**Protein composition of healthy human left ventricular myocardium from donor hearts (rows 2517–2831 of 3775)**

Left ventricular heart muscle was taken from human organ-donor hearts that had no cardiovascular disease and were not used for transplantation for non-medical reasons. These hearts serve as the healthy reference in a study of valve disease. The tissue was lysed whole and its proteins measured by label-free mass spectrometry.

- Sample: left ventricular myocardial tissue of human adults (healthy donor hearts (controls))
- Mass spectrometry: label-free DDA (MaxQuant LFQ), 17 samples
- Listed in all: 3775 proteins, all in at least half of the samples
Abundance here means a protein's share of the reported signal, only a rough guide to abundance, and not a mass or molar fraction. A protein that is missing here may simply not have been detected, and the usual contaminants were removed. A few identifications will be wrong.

| gene | protein name | amount (ppm) | seen in |
| --- | --- | --- | --- |
| DIAPH1 | Protein diaphanous homolog 1 | 5.7 | 16/17 |
| DCAKD | Dephospho-CoA kinase domain-containing protein | 5.7 | 17/17 |
| CRELD1 | Protein disulfide isomerase CRELD1 | 5.7 | 17/17 |
| APOC1 | Apolipoprotein C-I | 5.7 | 17/17 |
| RHOT2 | Mitochondrial Rho GTPase 2 | 5.7 | 17/17 |
| HPCAL1 | Hippocalcin-like protein 1 | 5.7 | 16/17 |
| CNRIP1 | CB1 cannabinoid receptor-interacting protein 1 | 5.7 | 16/17 |
| CFI | Complement factor I | 5.7 | 17/17 |
| PYURF | Protein preY, mitochondrial | 5.6 | 16/17 |
| CCDC124 | Coiled-coil domain-containing protein 124 | 5.6 | 17/17 |
| MANF | Mesencephalic astrocyte-derived neurotrophic factor | 5.6 | 16/17 |
| EIF2B4 | Translation initiation factor eIF2B subunit delta | 5.6 | 17/17 |
| SNRPA1 | U2 small nuclear ribonucleoprotein A' | 5.6 | 16/17 |
| SDSL | Serine dehydratase-like | 5.6 | 15/17 |
| ATP5MC1/ATP5MC2/ATP5MC3 | ATP synthase F(0) complex subunit C1, mitochondrial | 5.6 | 15/17 |
| SPCS2 | Signal peptidase complex subunit 2 | 5.6 | 17/17 |
| SF3A3 | Splicing factor 3A subunit 3 | 5.6 | 17/17 |
| MCC | Colorectal mutant cancer protein | 5.6 | 13/17 |
| RPA2 | Replication protein A 32 kDa subunit | 5.6 | 17/17 |
| PRKCA | Protein kinase C alpha type | 5.6 | 17/17 |
| TUBB3 | Tubulin beta-3 chain | 5.6 | 17/17 |
| UBXN4 | UBX domain-containing protein 4 | 5.5 | 16/17 |
| M6PR | Cation-dependent mannose-6-phosphate receptor | 5.5 | 17/17 |
| DEK | Protein DEK | 5.5 | 17/17 |
| TIMM10 | Mitochondrial import inner membrane translocase subunit Tim10 | 5.5 | 17/17 |
| OGDHL | 2-oxoglutarate dehydrogenase-like, mitochondrial | 5.5 | 15/17 |
| DPYSL4 | Dihydropyrimidinase-related protein 4 | 5.5 | 13/17 |
| PPP3R1 | Calcineurin subunit B type 1 | 5.5 | 16/17 |
| SKIC2 | Superkiller complex protein 2 | 5.5 | 16/17 |
| ENDOD1 | Endonuclease domain-containing 1 protein | 5.5 | 17/17 |
| IGHV4-34 | Immunoglobulin heavy variable 4-34 | 5.5 | 15/17 |
| EEFSEC | Selenocysteine-specific elongation factor | 5.5 | 17/17 |
| MRPS17 | Small ribosomal subunit protein uS17m | 5.5 | 14/17 |
| PGM3 | Phosphoacetylglucosamine mutase | 5.4 | 17/17 |
| SFRP1 | Secreted frizzled-related protein 1 | 5.4 | 12/17 |
| LMAN2L | VIP36-like protein | 5.4 | 17/17 |
| OXA1L | Mitochondrial inner membrane protein OXA1L | 5.4 | 17/17 |
| MRI1 | Methylthioribose-1-phosphate isomerase | 5.4 | 17/17 |
| UQCC3 | Ubiquinol-cytochrome-c reductase complex assembly factor 3 | 5.4 | 17/17 |
| ABR | Active breakpoint cluster region-related protein | 5.4 | 17/17 |
| VAC14 | Protein VAC14 homolog | 5.4 | 17/17 |
| EDF1 | Endothelial differentiation-related factor 1 | 5.4 | 17/17 |
| SNRPC | U1 small nuclear ribonucleoprotein C | 5.4 | 16/17 |
| PHLDB2 | Pleckstrin homology-like domain family B member 2 | 5.4 | 13/17 |
| RPA1 | Replication protein A 70 kDa DNA-binding subunit | 5.4 | 17/17 |
| CD109 | CD109 antigen | 5.4 | 17/17 |
| HDGFL3 | Hepatoma-derived growth factor-related protein 3 | 5.4 | 16/17 |
| PLIN5 | Perilipin-5 | 5.4 | 15/17 |
| MTRES1 | Mitochondrial transcription rescue factor 1 | 5.4 | 17/17 |
| SEC61B | Protein transport protein Sec61 subunit beta | 5.4 | 17/17 |
| COMMD2 | COMM domain-containing protein 2 | 5.4 | 17/17 |
| ENAH | Protein enabled homolog | 5.3 | 16/17 |
| C8A | Complement component C8 alpha chain | 5.3 | 15/17 |
| SERPINA6 | Corticosteroid-binding globulin | 5.3 | 16/17 |
| JPT2 | Jupiter microtubule associated homolog 2 | 5.3 | 17/17 |
| CCDC127 | Coiled-coil domain-containing protein 127 | 5.3 | 17/17 |
| PPP2R5E | Serine/threonine-protein phosphatase 2A 56 kDa regulatory subunit epsilon isoform | 5.3 | 17/17 |
| RFTN1 | Raftlin | 5.3 | 17/17 |
| BACH1 | Transcription regulator protein BACH1 | 5.3 | 13/17 |
| ATOX1 | Copper transport protein ATOX1 | 5.3 | 16/17 |
| EXOC2 | Exocyst complex component 2 | 5.3 | 17/17 |
| GCLM | Glutamate--cysteine ligase regulatory subunit | 5.3 | 17/17 |
| LSM3 | U6 snRNA-associated Sm-like protein LSm3 | 5.3 | 16/17 |
| RMND1 | Required for meiotic nuclear division protein 1 homolog | 5.3 | 13/17 |
| SKIC3 | Superkiller complex protein 3 | 5.3 | 17/17 |
| ANO6 | Anoctamin-6 | 5.3 | 17/17 |
| SQSTM1 | Sequestosome-1 | 5.3 | 17/17 |
| FYCO1 | FYVE and coiled-coil domain-containing protein 1 | 5.3 | 16/17 |
| DRG2 | Developmentally-regulated GTP-binding protein 2 | 5.3 | 17/17 |
| UBE4A | Ubiquitin conjugation factor E4 A | 5.3 | 17/17 |
| TIMP3 | Metalloproteinase inhibitor 3 | 5.3 | 16/17 |
| PPP1CA | Serine/threonine-protein phosphatase PP1-alpha catalytic subunit | 5.3 | 15/17 |
| TEFM | Transcription elongation factor, mitochondrial | 5.3 | 17/17 |
| RANGAP1 | Ran GTPase-activating protein 1 | 5.3 | 16/17 |
| CARS1 | Cysteine--tRNA ligase, cytoplasmic | 5.2 | 17/17 |
| TRIP10 | Cdc42-interacting protein 4 | 5.2 | 17/17 |
| DUT | Deoxyuridine 5'-triphosphate nucleotidohydrolase, mitochondrial | 5.2 | 17/17 |
| CHDH | Choline dehydrogenase, mitochondrial | 5.2 | 17/17 |
| MRPL22 | Large ribosomal subunit protein uL22m | 5.2 | 17/17 |
| PITHD1 | PITH domain-containing protein 1 | 5.2 | 17/17 |
| NUP93 | Nuclear pore complex protein Nup93 | 5.2 | 16/17 |
| ARF5 | ADP-ribosylation factor 5 | 5.2 | 17/17 |
| PTRH2 | Peptidyl-tRNA hydrolase 2, mitochondrial | 5.2 | 17/17 |
| ATXN1 | Ataxin-1 | 5.2 | 13/17 |
| SNRPF | Small nuclear ribonucleoprotein F | 5.2 | 16/17 |
| TRIAP1 | TP53-regulated inhibitor of apoptosis 1 | 5.2 | 14/17 |
| CALCOCO2 | Calcium-binding and coiled-coil domain-containing protein 2 | 5.1 | 11/17 |
| CD93 | Complement component C1q receptor | 5.1 | 17/17 |
| TM9SF3 | Transmembrane 9 superfamily member 3 | 5.1 | 17/17 |
| TOMM40L | Mitochondrial import receptor subunit TOM40B | 5.1 | 17/17 |
| TIAL1 | Nucleolysin TIAR | 5.1 | 16/17 |
| PIGK | GPI-anchor transamidase | 5.1 | 16/17 |
| CREG1 | Protein CREG1 | 5.1 | 16/17 |
| GFPT1 | Glutamine--fructose-6-phosphate aminotransferase [isomerizing] 1 | 5.1 | 16/17 |
| RWDD1 | RWD domain-containing protein 1 | 5.1 | 17/17 |
| MRPL43 | Large ribosomal subunit protein mL43 | 5.1 | 17/17 |
| GOLT1B | Vesicle transport protein GOT1B | 5.1 | 17/17 |
| MRPS33 | Small ribosomal subunit protein mS33 | 5.1 | 17/17 |
| PBDC1 | Protein PBDC1 | 5 | 17/17 |
| VPS26B | Vacuolar protein sorting-associated protein 26B | 5 | 16/17 |
| DTYMK | Thymidylate kinase | 5 | 17/17 |
| ADIRF | Adipogenesis regulatory factor | 5 | 16/17 |
| MRPS24 | Small ribosomal subunit protein uS3m | 5 | 17/17 |
| ARMCX1 | Armadillo repeat-containing X-linked protein 1 | 5 | 17/17 |
| GNA13 | Guanine nucleotide-binding protein subunit alpha-13 | 5 | 16/17 |
| AARS2 | Alanine--tRNA ligase, mitochondrial | 5 | 16/17 |
| GFUS | GDP-L-fucose synthase | 5 | 16/17 |
| MAGED2 | Melanoma-associated antigen D2 | 5 | 17/17 |
| CLPTM1 | Putative lipid scramblase CLPTM1 | 5 | 16/17 |
| FKBP9 | Peptidyl-prolyl cis-trans isomerase FKBP9 | 5 | 17/17 |
| RAI14 | Ankycorbin | 5 | 13/17 |
| SNF8 | Vacuolar-sorting protein SNF8 | 4.9 | 16/17 |
| RBP4 | Retinol-binding protein 4 | 4.9 | 16/17 |
| PRPF31 | U4/U6 small nuclear ribonucleoprotein Prp31 | 4.9 | 11/17 |
| KCMF1 | E3 ubiquitin-protein ligase KCMF1 | 4.9 | 16/17 |
| BABAM2 | BRISC and BRCA1-A complex member 2 | 4.9 | 16/17 |
| VPS35L | VPS35 endosomal protein-sorting factor-like | 4.9 | 17/17 |
| LSM2 | U6 snRNA-associated Sm-like protein LSm2 | 4.9 | 13/17 |
| PEF1 | Peflin | 4.9 | 17/17 |
| EIF2B5 | Translation initiation factor eIF2B subunit epsilon | 4.9 | 16/17 |
| RPS29 | Small ribosomal subunit protein uS14 | 4.9 | 17/17 |
| ANP32B | Acidic leucine-rich nuclear phosphoprotein 32 family member B | 4.9 | 17/17 |
| FAM185A | Protein FAM185A | 4.9 | 10/17 |
| AIP | AH receptor-interacting protein | 4.9 | 17/17 |
| COMMD8 | COMM domain-containing protein 8 | 4.9 | 16/17 |
| TMEM38A | Trimeric intracellular cation channel type A | 4.9 | 15/17 |
| APOL1 | Apolipoprotein L1 | 4.9 | 17/17 |
| STAT5B | Signal transducer and activator of transcription 5B | 4.9 | 17/17 |
| EIF2B2 | Translation initiation factor eIF2B subunit beta | 4.8 | 15/17 |
| AASDHPPT | L-aminoadipate-semialdehyde dehydrogenase-phosphopantetheinyl transferase | 4.8 | 17/17 |
| FBL | rRNA 2'-O-methyltransferase fibrillarin | 4.8 | 16/17 |
| MRPL2 | Large ribosomal subunit protein uL2m | 4.8 | 15/17 |
| STXBP1 | Syntaxin-binding protein 1 | 4.8 | 17/17 |
| MTOR | Serine/threonine-protein kinase mTOR | 4.8 | 17/17 |
| F12 | Coagulation factor XII | 4.8 | 16/17 |
| WDR82 | WD repeat-containing protein 82 | 4.8 | 13/17 |
| VPS18 | Vacuolar protein sorting-associated protein 18 homolog | 4.8 | 17/17 |
| GNPDA2 | Glucosamine-6-phosphate deaminase 2 | 4.8 | 15/17 |
| CCDC50 | Coiled-coil domain-containing protein 50 | 4.8 | 16/17 |
| CLPX | ATP-dependent clpX-like chaperone, mitochondrial | 4.8 | 17/17 |
| PML | Protein PML | 4.7 | 16/17 |
| TRIM25 | E3 ubiquitin/ISG15 ligase TRIM25 | 4.7 | 17/17 |
| HIKESHI | Protein Hikeshi | 4.7 | 17/17 |
| FAM114A1 | Protein NOXP20 | 4.7 | 15/17 |
| ANP32E | Acidic leucine-rich nuclear phosphoprotein 32 family member E | 4.7 | 14/17 |
| HERC4 | Probable E3 ubiquitin-protein ligase HERC4 | 4.7 | 17/17 |
| NDRG3 | Protein NDRG3 | 4.7 | 16/17 |
| MRPL55 | Large ribosomal subunit protein mL55 | 4.7 | 16/17 |
| MRPL11 | Large ribosomal subunit protein uL11m | 4.7 | 17/17 |
| MYG1 | MYG1 exonuclease | 4.7 | 17/17 |
| PTPMT1 | Phosphatidylglycerophosphatase and protein-tyrosine phosphatase 1 | 4.7 | 16/17 |
| AIG1 | Androgen-induced gene 1 protein | 4.7 | 15/17 |
| HNRNPUL1 | Heterogeneous nuclear ribonucleoprotein U-like protein 1 | 4.7 | 17/17 |
| RALB | Ras-related protein Ral-B | 4.7 | 16/17 |
| TMED7/TICAM2 | Transmembrane emp24 domain-containing protein 7 | 4.6 | 16/17 |
| NSDHL | Sterol-4-alpha-carboxylate 3-dehydrogenase, decarboxylating | 4.6 | 17/17 |
| EPS15 | Epidermal growth factor receptor substrate 15 | 4.6 | 17/17 |
| MRPS18C | Small ribosomal subunit protein bS18m | 4.6 | 16/17 |
| TMEM126B | Complex I assembly factor TMEM126B, mitochondrial | 4.6 | 16/17 |
| PLEKHA5 | Pleckstrin homology domain-containing family A member 5 | 4.6 | 17/17 |
| ICAM1 | Intercellular adhesion molecule 1 | 4.6 | 17/17 |
| BROX | BRO1 domain-containing protein BROX | 4.6 | 16/17 |
| OGA | Protein O-GlcNAcase | 4.6 | 16/17 |
| ATP6V0D1 | V-type proton ATPase subunit d 1 | 4.6 | 16/17 |
| PFDN4 | Prefoldin subunit 4 | 4.6 | 16/17 |
| MAPK9 | Mitogen-activated protein kinase 9 | 4.6 | 16/17 |
| SRM | Spermidine synthase | 4.6 | 15/17 |
| EXOC1 | Exocyst complex component 1 | 4.6 | 17/17 |
| MRPL10 | Large ribosomal subunit protein uL10m | 4.5 | 15/17 |
| EXOC8 | Exocyst complex component 8 | 4.5 | 17/17 |
| SNRNP70 | U1 small nuclear ribonucleoprotein 70 kDa | 4.5 | 17/17 |
| CST3 | Cystatin-C | 4.5 | 16/17 |
| CARHSP1 | Calcium-regulated heat-stable protein 1 | 4.5 | 15/17 |
| SNAP23 | Synaptosomal-associated protein 23 | 4.5 | 16/17 |
| SPTLC2 | Serine palmitoyltransferase 2 | 4.5 | 16/17 |
| HERC2 | E3 ubiquitin-protein ligase HERC2 | 4.5 | 12/17 |
| HMGCS2 | Hydroxymethylglutaryl-CoA synthase, mitochondrial | 4.5 | 15/17 |
| GUK1 | Guanylate kinase | 4.5 | 16/17 |
| LAMA2 |  | 4.5 | 17/17 |
| GLIPR2 | Golgi-associated plant pathogenesis-related protein 1 | 4.5 | 17/17 |
| DIP2C | Disco interacting protein 2 homolog C | 4.5 | 15/17 |
| PCID2 | PCI domain-containing protein 2 | 4.5 | 16/17 |
| SLC4A3 | Anion exchange protein 3 | 4.5 | 16/17 |
| CLEC3B | Tetranectin | 4.5 | 16/17 |
| AFG1L | AFG1-like ATPase | 4.5 | 17/17 |
| TTC38 | Tetratricopeptide repeat protein 38 | 4.5 | 16/17 |
| GATC | Glutamyl-tRNA(Gln) amidotransferase subunit C, mitochondrial | 4.5 | 13/17 |
| MCAT | Malonyl-CoA-acyl carrier protein transacylase, mitochondrial | 4.5 | 16/17 |
| CORO1A | Coronin-1A | 4.5 | 15/17 |
| RAB24 | Ras-related protein Rab-24 | 4.5 | 12/17 |
| SEC16A | Protein transport protein Sec16A | 4.5 | 13/17 |
| SEC24B | Protein transport protein Sec24B | 4.4 | 17/17 |
| PERP | p53 apoptosis effector related to PMP-22 | 4.4 | 14/17 |
| STK10 | Serine/threonine-protein kinase 10 | 4.4 | 16/17 |
| EIF1B | Eukaryotic translation initiation factor 1b | 4.4 | 17/17 |
| PPME1 | Protein phosphatase methylesterase 1 | 4.4 | 17/17 |
| GUCY1B1 | Guanylate cyclase soluble subunit beta-1 | 4.4 | 17/17 |
| ARIH1 | E3 ubiquitin-protein ligase ARIH1 | 4.4 | 17/17 |
| EXOC7 | Exocyst complex component 7 | 4.4 | 17/17 |
| SPARCL1 | SPARC-like protein 1 | 4.4 | 15/17 |
| ISG15 | Ubiquitin-like protein ISG15 | 4.4 | 13/17 |
| HBS1L | HBS1-like protein | 4.4 | 17/17 |
| ARSB | Arylsulfatase B | 4.4 | 17/17 |
| RMDN3 | Regulator of microtubule dynamics protein 3 | 4.4 | 17/17 |
| FAHD2B | Oxaloacetate tautomerase FAHD2B, mitochondrial | 4.4 | 16/17 |
| CMAS | N-acylneuraminate cytidylyltransferase | 4.4 | 17/17 |
| SERPINA4 | Kallistatin | 4.4 | 15/17 |
| LY75 | Lymphocyte antigen 75 | 4.4 | 10/17 |
| TMEM33 | Transmembrane protein 33 | 4.4 | 16/17 |
| MCFD2 | Multiple coagulation factor deficiency protein 2 | 4.4 | 14/17 |
| WDR37 | WD repeat-containing protein 37 | 4.4 | 17/17 |
| RANBP3 | Ran-binding protein 3 | 4.4 | 17/17 |
| UBE2D1 | Ubiquitin-conjugating enzyme E2 D1 | 4.4 | 17/17 |
| PGRMC1 | Membrane-associated progesterone receptor component 1 | 4.4 | 16/17 |
| LANCL2 | LanC-like protein 2 | 4.4 | 17/17 |
| F11 | Coagulation factor XI | 4.3 | 13/17 |
| MAGOH/MAGOHB | Protein mago nashi homolog | 4.3 | 17/17 |
| CHMP5 | Charged multivesicular body protein 5 | 4.3 | 17/17 |
| CLASP2 | CLIP-associating protein 2 | 4.3 | 16/17 |
| ACBD3 | Golgi resident protein GCP60 | 4.3 | 15/17 |
| RRM2B | Ribonucleoside-diphosphate reductase subunit M2 B | 4.3 | 16/17 |
| PSPC1 | Paraspeckle component 1 | 4.3 | 16/17 |
| ACTL6A | Actin-like protein 6A | 4.3 | 16/17 |
| RSL1D1 | Ribosomal L1 domain-containing protein 1 | 4.3 | 13/17 |
| STAU2 | Double-stranded RNA-binding protein Staufen homolog 2 | 4.3 | 17/17 |
| GMPPA | Mannose-1-phosphate guanylyltransferase regulatory subunit alpha | 4.3 | 16/17 |
| PSIP1 | PC4 and SFRS1-interacting protein | 4.3 | 17/17 |
| CARM1 | Histone-arginine methyltransferase CARM1 | 4.3 | 16/17 |
| PARS2 | Probable proline--tRNA ligase, mitochondrial | 4.3 | 17/17 |
| THOP1 | Thimet oligopeptidase | 4.3 | 15/17 |
| DERL1 | Derlin-1 | 4.3 | 17/17 |
| EMC10 | ER membrane protein complex subunit 10 | 4.3 | 16/17 |
| PAXIP1 | PAX-interacting protein 1 | 4.2 | 12/17 |
| STXBP4 | Syntaxin-binding protein 4 | 4.2 | 13/17 |
| NUP160 | Nuclear pore complex protein Nup160 | 4.2 | 16/17 |
| PSME3 | Proteasome activator complex subunit 3 | 4.2 | 15/17 |
| CNPY2 | Canopy FGF signaling regulator 2 | 4.2 | 16/17 |
| EFHD2 | EF-hand domain-containing protein D2 | 4.2 | 16/17 |
| STING1 | Stimulator of interferon genes protein | 4.2 | 15/17 |
| PPP2R5C | Serine/threonine-protein phosphatase 2A 56 kDa regulatory subunit gamma isoform | 4.2 | 17/17 |
| UROD | Uroporphyrinogen decarboxylase | 4.2 | 16/17 |
| SLC25A42 | Mitochondrial coenzyme A transporter SLC25A42 | 4.2 | 14/17 |
| UPRT | Uracil phosphoribosyltransferase homolog | 4.2 | 11/17 |
| VAT1L | Synaptic vesicle membrane protein VAT-1 homolog-like | 4.2 | 14/17 |
| TNPO2 | Transportin-2 | 4.2 | 16/17 |
| UBAC1 | Ubiquitin-associated domain-containing protein 1 | 4.2 | 17/17 |
| GIT2 | ARF GTPase-activating protein GIT2 | 4.1 | 17/17 |
| DNAJC19 | Mitochondrial import inner membrane translocase subunit TIM14 | 4.1 | 17/17 |
| PI4KA | Phosphatidylinositol 4-kinase alpha | 4.1 | 16/17 |
| INPP5A | Inositol polyphosphate-5-phosphatase A | 4.1 | 16/17 |
| ACOX3 | Peroxisomal acyl-coenzyme A oxidase 3 | 4.1 | 15/17 |
| COL5A2 | Collagen alpha-2(V) chain | 4.1 | 17/17 |
| ANK1 | Ankyrin-1 | 4.1 | 16/17 |
| TMEM38B | Trimeric intracellular cation channel type B | 4.1 | 17/17 |
| ABCF3 | ATP-binding cassette sub-family F member 3 | 4.1 | 17/17 |
| BOLA2 | BolA-like protein 2 | 4.1 | 16/17 |
| TMED5 | Transmembrane emp24 domain-containing protein 5 | 4.1 | 15/17 |
| CIAPIN1 | Anamorsin | 4.1 | 16/17 |
| ABCF2 | ATP-binding cassette sub-family F member 2 | 4.1 | 16/17 |
| PRAF2 | PRA1 family protein 2 | 4.1 | 17/17 |
| SUGP2 | SURP and G-patch domain-containing protein 2 | 4.1 | 16/17 |
| ITM2B | Integral membrane protein 2B | 4.1 | 17/17 |
| HK2 | Hexokinase-2 | 4.1 | 15/17 |
| FUS | RNA-binding protein FUS | 4.1 | 17/17 |
| CLPP | ATP-dependent Clp protease proteolytic subunit, mitochondrial | 4.1 | 16/17 |
| DDX60 | Probable ATP-dependent RNA helicase DDX60 | 4.1 | 12/17 |
| HLA-DPA1 | HLA class II histocompatibility antigen, DP alpha 1 chain | 4.1 | 14/17 |
| C1QC | Complement C1q subcomponent subunit C | 4.1 | 14/17 |
| HECTD1 | E3 ubiquitin-protein ligase HECTD1 | 4.1 | 15/17 |
| BID | BH3-interacting domain death agonist | 4.1 | 16/17 |
| ATG7 | Ubiquitin-like modifier-activating enzyme ATG7 | 4.1 | 16/17 |
| CISD3 | CDGSH iron-sulfur domain-containing protein 3, mitochondrial | 4 | 17/17 |
| INF2 | Inverted formin-2 | 4 | 17/17 |
| LTF | Lactotransferrin | 4 | 16/17 |
| TRMT112 | Multifunctional methyltransferase subunit TRM112-like protein | 4 | 15/17 |
| TIMM8B | Mitochondrial import inner membrane translocase subunit Tim8 B | 4 | 16/17 |
| ALG2 | Alpha-1,3/1,6-mannosyltransferase ALG2 | 4 | 15/17 |
| RAB9A | Ras-related protein Rab-9A | 4 | 17/17 |
| KPNA6 | Importin subunit alpha-7 | 4 | 17/17 |
| UACA | Uveal autoantigen with coiled-coil domains and ankyrin repeats | 4 | 17/17 |
| NPC2 | NPC intracellular cholesterol transporter 2 | 4 | 15/17 |
| UBE2G1 | Ubiquitin-conjugating enzyme E2 G1 | 4 | 16/17 |
| GSK3A | Glycogen synthase kinase-3 alpha | 4 | 15/17 |
| JCHAIN | Immunoglobulin J chain | 4 | 12/17 |
| CELF2 | CUGBP Elav-like family member 2 | 4 | 16/17 |
| CHMP4A | Charged multivesicular body protein 4A | 4 | 11/17 |
| GIGYF1 | GRB10-interacting GYF protein 1 | 4 | 12/17 |
| DPM1 | Dolichol-phosphate mannosyltransferase subunit 1 | 4 | 16/17 |
| GOSR1 | Golgi SNAP receptor complex member 1 | 4 | 13/17 |
| UGDH | UDP-glucose 6-dehydrogenase | 4 | 16/17 |
| CLINT1 | Clathrin interactor 1 | 4 | 17/17 |
| SNU13 | NHP2-like protein 1 | 4 | 16/17 |
| VPS45 | Vacuolar protein sorting-associated protein 45 | 4 | 16/17 |
| NFX1 | Transcriptional repressor NF-X1 | 4 | 14/17 |
| DMTN | Dematin | 4 | 15/17 |
| SLC39A14 | Metal cation symporter ZIP14 | 4 | 17/17 |
| SEPTIN6 | Septin-6 | 4 | 16/17 |
| ANKRD29 | Ankyrin repeat domain-containing protein 29 | 3.9 | 11/17 |
| TTC1 | Tetratricopeptide repeat protein 1 | 3.9 | 16/17 |
| SCRIB | Protein scribble homolog | 3.9 | 13/17 |
| ATP6V1G1 | V-type proton ATPase subunit G 1 | 3.9 | 12/17 |
| MARS2 | Methionine--tRNA ligase, mitochondrial | 3.9 | 15/17 |
| NOP58 | Nucleolar protein 58 | 3.9 | 17/17 |
| PLD3 | 5'-3' exonuclease PLD3 | 3.9 | 13/17 |
| FARS2 | Phenylalanine--tRNA ligase, mitochondrial | 3.9 | 17/17 |
| BAX | Apoptosis regulator BAX | 3.9 | 17/17 |
| EIF2AK2 | Interferon-induced, double-stranded RNA-activated protein kinase | 3.9 | 16/17 |
| SEC14L2 |  | 3.9 | 17/17 |
| GLTP | Glycolipid transfer protein | 3.9 | 15/17 |
| DHRS11 | Dehydrogenase/reductase SDR family member 11 | 3.9 | 17/17 |
| MTARC1 | Mitochondrial amidoxime-reducing component 1 | 3.9 | 16/17 |
| AARSD1 | Alanyl-tRNA editing protein Aarsd1 | 3.9 | 16/17 |
| SYNGR2 | Synaptogyrin-2 | 3.8 | 16/17 |
| COX18 | Cytochrome c oxidase assembly protein COX18, mitochondrial | 3.8 | 10/17 |
| MRPS11 | Small ribosomal subunit protein uS11m | 3.8 | 17/17 |